== Proteins in leaves of well-watered Oryza sativa cv. Nipponbare [1-255 of 1279] ==

Leaves were harvested from greenhouse-grown plants of the japonica rice cultivar Nipponbare, which has a well-annotated reference genome and is considered drought-sensitive. These plants were kept well watered and served as controls in a drought experiment comparing three rice species.

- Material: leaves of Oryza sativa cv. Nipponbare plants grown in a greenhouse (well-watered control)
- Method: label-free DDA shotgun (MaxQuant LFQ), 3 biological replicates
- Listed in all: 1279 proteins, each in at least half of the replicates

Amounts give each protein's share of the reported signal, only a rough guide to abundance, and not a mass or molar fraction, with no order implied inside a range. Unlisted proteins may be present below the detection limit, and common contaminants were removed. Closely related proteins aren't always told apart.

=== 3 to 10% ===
gene	protein
rbcL	Ribulose bisphosphate carboxylase large chain
RBCS1	Ribulose bisphosphate carboxylase small subunit, chloroplastic 2

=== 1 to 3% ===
id	description
A0A0D3ERP4	Carbonic anhydrase
A0A0E0CUM8	Glyceraldehyde-3-phosphate dehydrogenase
ALDP	Fructose-bisphosphate aldolase, chloroplastic
atpA	ATP synthase subunit alpha, chloroplastic
CAB2R	Chlorophyll a-b binding protein 2, chloroplastic
GLN2	Glutamine synthetase, chloroplastic
I1P3C7	Phosphoribulokinase
Os01g0501800	33 kDa subunit of oxygen evolving system of photosystem II
Os05g0496200	Phosphoglycerate kinase
Os06g0133800	Os06g0133800 protein
Os07g0544800	Oxygen-evolving enhancer protein 3, chloroplastic
OsI_35663	Chlorophyll a-b binding protein, chloroplastic
psbB	Photosystem II CP47 reaction center protein
psbC	Photosystem II CP43 reaction center protein
Q10EJ0	H(+)-transporting two-sector ATPase
RCA	Rubisco activase alpha isoform

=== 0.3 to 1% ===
id	protein name
A0A0E0K8C6	Catalase
A0A0E0KG01	Chlorophyll a-b binding protein, chloroplastic
A0A0E0L702	RuBisCO large subunit-binding protein subunit beta, chloroplastic
A0A0E0LM43	Cytochrome b6-f complex iron-sulfur subunit
A0A0E0MLB8	RuBisCO large subunit-binding protein subunit alpha
A0A0E0MLT4	NAD-dependent epimerase/dehydratase domain-containing protein
ADI1	Ferredoxin-1, chloroplastic
ATPB	ATP synthase subunit beta, mitochondrial
B1370C05.18-1	Os02g0101500 protein
B8AXB4	glutathione transferase
B8BHM5	Uncharacterized protein
BAS1	2-Cys peroxiredoxin BAS1, chloroplastic
GDCSH	Glycine cleavage system H protein, mitochondrial
GLO1	Glycolate oxidase 1
GLO5	Glycolate oxidase 5
GLU	Ferredoxin-dependent glutamate synthase, chloroplastic
LFNR2	Ferredoxin--NADP reductase, leaf isozyme 2, chloroplastic
LOC_Os03g17070	ATP synthase B chain, chloroplast, putative, expressed
LOC_Os03g56280	Malate dehydrogenase
OJ1351_C05.112	Chloroplast 23 kDa polypeptide of photosystem II
OJ1664_D08.107	NAD-dependent epimerase/dehydratase domain-containing protein
Os01g0328700	Dihydrolipoyl dehydrogenase
Os02g0750100	Os02g0750100 protein
Os03g0267300	Fructose-1,6-bisphosphatase, chloroplastic
Os04g0457000	Chlorophyll a-b binding protein, chloroplastic
Os04g0459500	Glyceraldehyde-3-phosphate dehydrogenase
Os04g0490800	OSJNBa0076N16.12 protein
Os04g0623800	Aminomethyltransferase
Os06g0608700	Fructose-bisphosphate aldolase
Os07g0562700	Chlorophyll a-b binding protein, chloroplastic
Os08g0435900	Chlorophyll a-b binding protein, chloroplastic
Os08g0502700	Os08g0502700 protein
Os08g0560900	Chloroplast photosystem I reaction center subunit II-like protein
OsI_14458	Chloroplast sedoheptulose-1,7-bisphosphatase
OsI_19308	NAD(P)-binding domain-containing protein
OsI_29063	Enoyl reductase (ER) domain-containing protein
OsI_37722	Photosystem I reaction center subunit N, chloroplastic
OsJ_17967	Uncharacterized protein
OsJ_24033	Putative Photosystem I reaction center subunit IV
P0429G06.10	Glycine cleavage system P protein
P0569E11.2-1	Os09g0535000 protein
P0585H11.115	Os07g0108300 protein
petB	Cytochrome b6
PETE	Plastocyanin, chloroplastic
psaA	Photosystem I P700 chlorophyll a apoprotein A1
psaB	Photosystem I P700 chlorophyll a apoprotein A2
psaC	Photosystem I iron-sulfur center
PSBS1	Photosystem II 22 kDa protein 1, chloroplastic
PSI-F	Photosystem-1 F subunit
Q10D67	Serine hydroxymethyltransferase
Q69JX7	Ribonuclease 3
Q7M1Y7	Photosystem II oxygen-evolving complex protein 2
RCABP69	Chlorophyll a-b binding protein, chloroplastic
REFA1	Elongation factor 1-alpha
SODCP	Superoxide dismutase [Cu-Zn], chloroplastic
TRXM	Thioredoxin M5, chloroplastic
tufA	Elongation factor Tu

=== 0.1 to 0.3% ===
gene or accession	protein
A0A0E0EN70	Cytochrome f
A0A0E0JWV2	Chlorophyll a-b binding protein, chloroplastic
A0A0E0MID1	Uncharacterized protein
A0A0E0MKU8	Clp R domain-containing protein
A2XVY3	Elongation factor G, chloroplastic
A2YS77	Photosystem II 10 kDa polypeptide, chloroplastic
ACT1	Actin-1
APX4	Probable L-ascorbate peroxidase 4, peroxisomal
APX8	Probable L-ascorbate peroxidase 8, chloroplastic
atpF	ATP synthase subunit b, chloroplastic
CAB1R	Chlorophyll a-b binding protein 1, chloroplastic
Cab26	Chlorophyll a-b binding protein, chloroplastic
CHLI	Magnesium-chelatase subunit ChlI, chloroplastic
DHAR2	Probable glutathione S-transferase DHAR2, chloroplastic
ENO1	Enolase
FTSH1	ATP-dependent zinc metalloprotease FTSH 1, chloroplastic
FTSH2	ATP-dependent zinc metalloprotease FTSH 2, chloroplastic
GAPC2	Glyceraldehyde-3-phosphate dehydrogenase 2, cytosolic
GF14C	14-3-3-like protein GF14-C
HCF136	Photosystem II stability/assembly factor HCF136, chloroplastic
I1NXN0	Phosphoglycerate kinase
I1NZ48	Protein THYLAKOID RHODANESE-LIKE, chloroplastic
I1Q8E7	PDZ domain-containing protein
I1QRD1	Chloroplast 28 kDa ribonucleoprotein
LIR1	Light-regulated protein, chloroplastic
LOC127764306	Peroxidase
LOC_Os03g01030	Expressed protein
LOC_Os03g21560	Os03g0333400 protein
NDKR	Nucleoside diphosphate kinase 1
OJ1065_B06.19-1	Chlorophyll a-b binding protein, chloroplastic
OJ1767_D02.15-2	Os02g0768600 protein
Os01g0502700	Probable histone H2A.5
Os01g0978100	Cysteine synthase
Os02g0794700	Leucine aminopeptidase 2, chloroplastic
Os02g0797500	Aspartate aminotransferase
Os04g0602100	Os04g0602100 protein
Os05g0574400	Malate dehydrogenase
Os06g0196300	Peroxiredoxin Q, chloroplastic
Os06g0264800	Os06g0264800 protein
Os07g0148900	Os07g0148900 protein
Os07g0570700	Ribosome-recycling factor, chloroplastic
Os08g0116500	Os08g0116500 protein
Os08g0242700	ACT domain-containing protein DS12, chloroplastic
Os08g0382400	Os08g0382400 protein
Os08g0440800	Glyceraldehyde-3-phosphate dehydrogenase
Os08g0557100	Os08g0557100 protein
Os10g0462900	60 kDa chaperonin
Os10g0478200	Malate dehydrogenase, cytoplasmic
Os12g0624000/Os12g0623900	5-methyltetrahydropteroyltriglutamate--homocysteine methyltransferase 2
OsI_04340	Histone H4
OsI_18159	NAD(P)-binding domain-containing protein
OsI_21320	Ferredoxin--NADP reductase, leaf isozyme 1, chloroplastic
OsI_38129	Photosystem I reaction center subunit XI, chloroplastic
OSJNBb0033N16.5	Os03g0712700 protein
P0528E04.36-1	Chaperonin
P0534H07.29-2	Putative ribose-5-phosphate isomerase
P0580A11.134	Os07g0513000 protein
PETs	Polyprotein of EF-Ts, chloroplastic
PRXIIE-2	Peroxiredoxin-2E-2, chloroplastic
psbA	Photosystem II protein D1
psbE	Cytochrome b559 subunit alpha
Q10MB2	Small ribosomal subunit protein bS1c
Q6H4L2	Elongation factor 2
RAF1	Rubisco accumulation factor 1, chloroplastic
RPE	Ribulose-phosphate 3-epimerase, chloroplastic
RPL12-2	Large ribosomal subunit protein bL12c
RPS19A	Small ribosomal subunit protein eS19
TPI	Triosephosphate isomerase, cytosolic
UGP	UTP--glucose-1-phosphate uridylyltransferase
VDAC2	Mitochondrial outer membrane protein porin 2
ZIP1	Magnesium-protoporphyrin IX monomethyl ester [oxidative] cyclase

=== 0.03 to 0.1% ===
gene or accession	protein
A0A0E0BX91	Histone H2B
A0A0E0CR03	Rhodanese domain-containing protein
A0A0E0E0B3	Aldehyde dehydrogenase domain-containing protein
A0A0E0E0X6	Glutamate-1-semialdehyde 2,1-aminomutase, chloroplastic
A0A0E0FLH9	Ferredoxin--nitrite reductase, chloroplastic
A0A0E0JUM6	Catalase
A0A0E0JVA6	Large ribosomal subunit protein uL3c
A0A0E0K4I0	ADP/ATP translocase
A0A0E0KC91	L-ascorbate peroxidase
A0A0E0KM67	sulfate adenylyltransferase
A0A0E0KXG3	Peptidyl-prolyl cis-trans isomerase
A0A0E0L2B1	TPM domain-containing protein
A0A0E0L5N8	Photosystem I reaction center subunit VI
A0A0E0LQX6	60S acidic ribosomal protein P0
A0A0E0MAU0	Nucleoside diphosphate kinase
APX2	L-ascorbate peroxidase 2, cytosolic
atpE	ATP synthase epsilon chain, chloroplastic
B9F6V9	S5 DRBM domain-containing protein
CDSP32	Thioredoxin-like protein CDSP32, chloroplastic
CFBP1	Fructose-1,6-bisphosphatase, cytosolic
CLPC1	Chaperone protein ClpC1, chloroplastic
CYP-1	Peptidyl-prolyl cis-trans isomerase
dip3	DIP3
DJA8/DJA7B/DJA7A	Chaperone protein dnaJ A8, chloroplastic
FRK2	Fructokinase-2
GAPC1	Glyceraldehyde-3-phosphate dehydrogenase 1, cytosolic
GER5	Germin-like protein 8-14
GF14F	14-3-3-like protein GF14-F
GLYI-11	Lactoylglutathione lyase
HSP81-1	Heat shock protein 81-1
I1NQP9	Phosphoribulokinase/uridine kinase domain-containing protein
I1P7R9	Photosynthetic NDH subunit of subcomplex B 2, chloroplastic
I1PBD9	Large ribosomal subunit protein uL6c
I1Q355	Vacuolar proton pump subunit B
I1Q8J5	Pyruvate kinase
I1QYE8	Protein disulfide-isomerase
I1R3G2	Translation elongation factor P/YeiP central domain-containing protein
IPP	Soluble inorganic pyrophosphatase
LOC127779434	ATP-grasp domain-containing protein
LOC_Os03g05730	Cell division cycle protein 48, putative, expressed
LOC_Os03g08440	40S ribosomal protein SA
LOC_Os03g21370	Expressed protein
LOC_Os03g34040	Ribosomal protein S5 containing protein, expressed
LOC_Os03g36750	HAD-superfamily hydrolase, subfamily IA, variant 3 containing protein, expressed
LOC_Os10g18340	Expressed protein
LOC_Os10g21280	Ribulose bisphosphate carboxylase large chain, putative, expressed
LOC_Os10g35010	Chloroplast inner envelope protein, putative, expressed
LOC_Os10g38710	Glutathione S-transferase GSTU6, putative, expressed
LOC_Os11g13850	Os11g0242400 protein
LOC_Os11g38260	Harpin binding protein 1, putative, expressed
LOC_Os12g38000	60S ribosomal protein L2
LOC_Os12g42550	Methyl-CpG binding domain containing protein, expressed
MSRA4	Peptide methionine sulfoxide reductase A4, chloroplastic
OJ1119_A01.23-1	Os02g0822600 protein
OJ1343_B12.101	Aldo/keto reductase family-like protein
Os01g0180300	Os01g0180300 protein
Os01g0191200	Acid phosphatase
Os01g0963400	Thioredoxin Y, chloroplastic
Os02g0194700	Lipoxygenase
Os02g0634500	ATP-dependent Clp protease proteolytic subunit
Os02g0715400	Os02g0715400 protein
Os04g0349500	40S ribosomal protein S8
Os04g0656100	Plasma membrane ATPase
Os05g0103200	Peptidyl-prolyl cis-trans isomerase
Os05g0388500	Ribosomal protein
Os05g0395000	Os05g0395000 protein
Os05g0401100	UPF0603 protein Os05g0401100, chloroplastic
Os05g0445500	Os05g0445500 protein
Os05g0595400	Nucleoside diphosphate kinase
Os06g0308000	Os06g0308000 protein
Os06g0662000	Os06g0662000 protein
Os07g0577700	Succinate--CoA ligase [ADP-forming] subunit alpha, mitochondrial
Os07g0614500	Elongation factor 1-delta 1
Os07g0662500	Elongation factor 1-beta
Os08g0485900	Os08g0485900 protein
Os08g0504500	Os08g0504500 protein
Os08g0545200	Os08g0545200 protein
Os09g0279500	Os09g0279500 protein
Os09g0438700	Chaperonin
Os09g0481200	Photosystem I reaction center subunit V, chloroplastic
Os11g0455800	Serine hydroxymethyltransferase
Os12g0548300	Nucleoside diphosphate kinase
OsI_04777	Rhodanese domain-containing protein
OsI_09127	Uncharacterized protein
OsI_10505	mitochondrial processing peptidase
OsI_15938	GrpE protein homolog
OsI_26387	isopentenyl-diphosphate Delta-isomerase
OsI_28997	phosphoenolpyruvate carboxylase
OsI_38787	Thaumatin-like protein
OsJ_26666	Uncharacterized protein
OsJ_33804	Adenosylhomocysteinase
PDX11	Probable pyridoxal 5'-phosphate synthase subunit PDX1.1
petC	Cytochrome b6-f complex iron-sulfur subunit, chloroplastic
PIP2-7	Probable aquaporin PIP2-7
PRXIIC	Peroxiredoxin-2C
Q0D6L9	Os07g0467200 protein
Q5QMK7	phosphoglycerate mutase (2,3-diphosphoglycerate-independent)
Q94GE8	Expressed protein
R40C1	Ricin B-like lectin R40C1
RACK1A	Small ribosomal subunit protein RACK1z
remorin1	Putative remorin 1 protein
rpl16	Large ribosomal subunit protein uL16c
rpl2-A	Large ribosomal subunit protein uL2cz/uL2cy
RPL5	Large ribosomal subunit protein uL5c
RPS27AB	Ubiquitin-ribosomal protein eS31y fusion protein
SODA	Superoxide dismutase [Mn], mitochondrial
TCTP	Translationally-controlled tumor protein homolog
THI1	Thiamine thiazole synthase, chloroplastic
TRX-X	Thioredoxin X, chloroplastic

The most abundant proteins are Rubisco subunits, Rubisco activase, chloroplast ATP synthase, light-harvesting chlorophyll a-b binding proteins and oxygen-evolving complex subunits, reflecting the dominance of the photosynthetic machinery in leaf tissue. Photorespiratory enzymes such as glycolate oxidase and the glycine cleavage system also rank highly.